Methyl jasmonate

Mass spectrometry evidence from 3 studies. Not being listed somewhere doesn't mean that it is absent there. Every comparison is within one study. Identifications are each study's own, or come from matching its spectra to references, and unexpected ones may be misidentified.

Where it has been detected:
- feces (Homo sapiens) | 1 study
- hepatic portal vein serum (Macaca fascicularis) | 1 study
- flag leaf (Oryza sativa) | 1 study